Inositol polyphosphate-4-phosphatase type I A (Inpp4a) in Mus musculus

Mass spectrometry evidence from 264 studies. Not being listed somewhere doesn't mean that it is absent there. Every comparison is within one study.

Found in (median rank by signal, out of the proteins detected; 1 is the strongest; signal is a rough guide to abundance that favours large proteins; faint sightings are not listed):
- circle of Willis | #340 of 4000 (1 study)
- thalamus | #660 of 8800 (1 study)
- frontal cortex | #660 of 5400 (2 studies, 380 to 940)
- prefrontal cortex | #1100 of 5600 (4 studies, 850 to 1300)
- Purkinje cells | #780 of 2600 (1 study)
- hippocampal neurons | #1400 of 7300 (2 studies, 1200 to 1500)
- striatum | #1100 of 5100 (9 studies, middle half 990 to 1200)
- nucleus accumbens | #960 of 3600 (2 studies, 910 to 1000)
- ventral tegmental area | #920 of 3200 (1 study)
- brain | #1200 of 5000 (45 studies, middle half 960 to 1400)
- glomeruli | #1600 of 9700 (1 study)
- cerebellum | #1100 of 3600 (11 studies, middle half 860 to 1200)
- forebrain excitatory neurons | #1300 of 4700 (1 study)
- corpus callosum | #1300 of 5100 (2 studies, 1200 to 1500)
- hypothalamus | #1200 of 3900 (9 studies, middle half 940 to 1500)
- olfactory bulb | #1200 of 3600 (3 studies, 960 to 1300)
- primary neurons | #1800 of 9200 (1 study)
- cerebral cortex | #1300 of 4500 (15 studies, middle half 800 to 1600)
- cortical neurons (Mus musculus with West Nile virus) | #1400 of 4800 (1 study)
- hippocampus | #1300 of 4300 (42 studies, middle half 990 to 1700)
- thoracic aorta | #1800 of 7900 (1 study)
- lung neutrophils | #1300 of 4200 (1 study)
- cultured hippocampal neurons | #1400 of 4400 (1 study)
- midbrain | #1500 of 5100 (1 study)
- nucleus pulposus | #1400 of 4300 (1 study)
- cortical neurons | #1600 of 5200 (8 studies, middle half 1400 to 1900)
- cortex | #1100 of 2500 (5 studies, 520 to 4200)
- fetal liver HSPCs | #1400 of 3800 (1 study)
- dentate gyrus | #1500 of 3800 (2 studies, 1000 to 1900)
- superior mesenteric artery | #1200 of 2400 (1 study)
- medial prefrontal cortex | #1200 of 2400 (1 study)
- pancreatic islets | #2100 of 7200 (4 studies, 1800 to 2900)
- hippocampal slice culture | #1000 of 1700 (1 study)
- spinal cord macrophages | #2400 of 8400 (1 study)
- kidney glomerulus | #2400 of 8800 (1 study)
- mini-oocytes | #2100 of 6000 (1 study)
- mixed forebrain culture | #1600 of 3300 (1 study)
- hippocampal CA pyramidal cell layer | #1800 of 3800 (1 study)
- Hoxb8-derived neutrophils | #1900 of 3900 (1 study)
- aorta | #2000 of 4600 (2 studies, 2000 to 2100)
- bone marrow neutrophils | #1900 of 4000 (3 studies, 1400 to 2600)
- spinal cord | #1800 of 3400 (4 studies, 1700 to 2200)
- dentate gyrus granule cell layer | #1900 of 3700 (1 study)
- embryo head | #2600 of 7400 (1 study)
- aortic root | #1500 of 2400 (1 study)
- blood myeloid cells | #2400 of 6000 (1 study)
- brainstem | #2200 of 5000 (2 studies, 2100 to 2300)
- microglia | #2900 of 8500 (2 studies, 2800 to 3100)
- γδT17 cells | #2500 of 6100 (1 study)
- muscle | #1900 of 3500 (1 study)
- cortico-hippocampal neurons | #2000 of 3800 (1 study)
- B cells | #2800 of 7500 (1 study)
- full-grown oocytes | #2100 of 4200 (1 study)
- skeletal muscle | #2600 of 6100 (2 studies, 2300 to 2800)
- forebrain | #2300 of 4700 (2 studies, 1000 to 3500)
- sciatic nerve | #2800 of 7000 (3 studies, 2300 to 3500)
- quadriceps muscle | #2200 of 4200 (2 studies, 840 to 3600)
- activated CD4+ T cells | #2300 of 4600 (2 studies, 2300 to 2400)
- retina | #2700 of 5900 (6 studies, 1100 to 4300)
- dorsal root ganglion | #3200 of 7900 (3 studies, 3000 to 3600)
- NSC-34 cells | #2900 of 6300 (1 study)
- bone marrow inflammatory monocytes | #3000 of 6700 (1 study)
- glomerulus | #3100 of 6200 (2 studies, 1900 to 4300)
- AML cells | #3000 of 5600 (1 study)
- subcutaneous adipose tissue | #3700 of 8700 (1 study)
- preosteoclasts | #3000 of 5600 (1 study)
- stomach | #3500 of 7700 (3 studies, 3100 to 5000)
- naive CD4+ T cells | #2600 of 4200 (2 studies, 2200 to 3000)
- liver | #3300 of 6400 (13 studies, middle half 2500 to 4300)
- pancreas | #3700 of 7900 (1 study)
- calvaria | #2800 of 4600 (1 study)
- heart | #2600 of 3900 (3 studies, 2200 to 3800)
- visceral adipose tissue | #4000 of 8700 (1 study)
- peritoneal macrophages | #3500 of 6800 (1 study)
- bone marrow | #3800 of 7600 (2 studies, 3400 to 4300)
- colon | #4100 of 8800 (3 studies, 3000 to 4700)
- spleen | #3600 of 6600 (5 studies, 2100 to 5700)
- Th2 cells | #3800 of 7200 (2 studies, 3300 to 4300)
- embryonic cerebral cortex | #3500 of 6200 (2 studies, 3200 to 3900)
- heart left ventricle | #3200 of 5100 (1 study)
- right ventricle | #3300 of 4900 (1 study)
- MutuDC cells | #3800 of 6400 (1 study)
- podocytes | #3500 of 5500 (2 studies, 2100 to 4900)
- CD4+ T cells | #3800 of 6300 (2 studies, 3700 to 3800)
- N9 microglia | #3800 of 6300 (1 study)
- splenic red pulp macrophages | #3800 of 6400 (1 study)
- brown adipose tissue | #4300 of 7900 (1 study)
- forearm bone | #3900 of 6400 (1 study)
- soleus muscle | #3500 of 5100 (2 studies, 3300 to 3600)
- pelvis | #3800 of 6100 (1 study)
- embryonic fibroblasts | #4600 of 8900 (2 studies, 3400 to 5800)
- LM3 cells | #3800 of 5800 (1 study)
- intestine | #4500 of 8000 (1 study)
- cortical astrocytes | #4100 of 6500 (1 study)
- lung | #4600 of 7900 (7 studies, 2400 to 5900)
- femur | #4100 of 6200 (1 study)
- neural retina | #4100 of 6200 (2 studies, 3600 to 4500)
- testis | #4800 of 8600 (3 studies, 4300 to 5400)
- ovary | #4000 of 5900 (1 study)
- MIN6 cells | #4800 of 8300 (1 study)
- bone marrow-derived macrophages | #4300 of 6500 (3 studies, 4300 to 4500)
- lung fibroblasts | #4600 of 7100 (1 study)
- IMG microglial cells | #4900 of 8100 (1 study)
- large intestine | #4800 of 7300 (1 study)

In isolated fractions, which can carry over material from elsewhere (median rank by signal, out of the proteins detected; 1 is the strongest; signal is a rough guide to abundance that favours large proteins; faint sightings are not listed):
- striatum, synaptic membranes | #310 of 2400 (1 study)
- striatum synaptosomes, synaptosomes | #370 of 2500 (1 study)
- cerebral cortex, synaptoneurosomes | #920 of 8600 (1 study)
- cerebellum, synaptic membranes | #550 of 3000 (1 study)
- cerebral cortex, cytosol | #960 of 8200 (1 study)
- hippocampus, cytosol | #1000 of 7800 (1 study)
- cortical neuron neurites, neurites | #860 of 4500 (1 study)
- cerebral cortex, synaptosomes | #1200 of 8100 (1 study)
- brain, synaptoneurosomes | #1100 of 4300 (1 study)
- hippocampus, synaptosomes | #1300 of 6600 (2 studies, 1100 to 1500)
- striatum, synaptosomes | #1700 of 7800 (1 study)
- cortical neuron soma, soma | #1500 of 5800 (1 study)

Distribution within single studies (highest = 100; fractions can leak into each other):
- brain 100, liver 21, kidney 17
- brain 100, liver 27, kidney 24
- brain 100, stomach 41, bone marrow 34, spleen 32, down to gonadal adipose tissue 13
- dorsal spinal cord 100, sciatic nerve 63, dorsal root ganglion 54, paw skin 11
- fractions of 4T1 cells: motile vesicles 100, 2800 g pellet 52, large extracellular vesicles 20

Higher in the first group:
- mouse EPP2 pancreatic cancer cells with doxycycline-induced Cas9 | Ctu1 knockout vs control, both with 50 nM rapamycin | 1.8-fold (n=5)
- mouse EPP2 pancreatic cancer cells with doxycycline-induced Cas9 | Elp3 knockout vs control, both with 50 nM rapamycin | 1.8-fold (n=5)
- mouse EPP2 pancreatic cancer cells with doxycycline-induced Cas9 | 50 nM rapamycin (40 h) vs DMSO in Elp3 knockout cells | 1.7-fold (n=5)
- neutrophils differentiated from mouse Hoxb8 cells for 4 days vs mouse Hoxb8 cell-derived progenitors, before differentiation | day 4 neutrophils vs day 0 progenitors, control cells | quantified only in d4 control (n=3)
- quiescent primary lung fibroblasts from mice, grown to confluence in culture | 32 °C vs 37 °C, both in 350 mOsm/l medium | 1.3-fold (n=2)
- neocortex lysate of CD-1 mice | E15.5 vs E14 | 2.7-fold (n=3)
- sorted male germ cells from mouse testis | zygotene vs leptotene spermatocytes | 1.9-fold (n=3)
- spleen of C57BL/6J mice | 4 weeks vs 1 week of age | 1.8-fold (n=10)

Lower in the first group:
- aorta arch of adult male Ldlr-/- mice | high-fat diet vs normal chow diet | 1.7-fold (n=5)
- splenic CD23+ B cells from mice, purified and stimulated in vitro | TLR9 ligand added vs none, in wild-type B cells stimulated with anti-IgM and anti-CD40 | 2.4-fold (n=4)
- splenic CD23+ B cells from mice, purified and stimulated in vitro | TLR9 ligand added vs none, in Rock1 knockout B cells stimulated with anti-IgM and anti-CD40 | 2.4-fold (n=4)
- heart tissue of mice | heterozygous Chchd10 mutant knock-in vs wild type | 1.4-fold (n=4)
- isolated glomeruli of mice | anti-THSD7A IgG vs control IgG, in wild-type mice | 1.5-fold (n=7)
- allograft tumors of mouse melanoma cells grown in C57BL/6 mice | Ndufs4 knockout vs non-targeting control | 1.4-fold (n=4)
- in vitro polarised CD4+ T cells from spleen and lymph nodes of mice | pathogenic Th2 (TSLP + anti-GITR) vs classical Th2 polarisation, in HDAC1 knockout cells | 1.6-fold (n=4)

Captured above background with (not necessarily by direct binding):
- streptavidin pull-downs after antibody-targeted ProtA-Turbo biotinylation in mouse embryonic stem cells | H3K9me3-targeted ProtA-Turbo vs IgG-targeted control, in Suv39h wild-type cells | quantified only in WT H3K9me3 (n=2)

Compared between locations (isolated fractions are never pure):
- extracellular vesicles from mouse 4T1 breast cancer cells | MoVes vs large EVs | 4.4-fold higher (n=3)
- Mus musculus | brain capillary fraction vs whole brain lysate | 3.1-fold lower (n=4)
- Mus musculus | isolated brain endothelial cells vs full brain tissue | 8.6-fold lower (n=4)
- Mus musculus synaptic membranes | cerebellum vs hippocampus, males | 2.1-fold higher (n=4)
- Mus musculus | dorsal spinal cord vs dorsal root ganglia | 1.9-fold higher (n=6)
- Mus musculus | kidney vs brain | 5.9-fold lower (n=2)
- Mus musculus | kidney vs brain | 4.3-fold lower (n=2)
- Mus musculus | liver vs brain | 4.8-fold lower (n=2)
- Mus musculus | liver vs brain | 3.7-fold lower (n=2)
- Mus musculus | pDC vs cDC1 | 10-fold higher (n=4)
- Mus musculus | pDC vs cDC2 | 3.5-fold higher (n=4)
- Mus musculus | podocytes vs endothelial cells | 2.9-fold higher (n=5)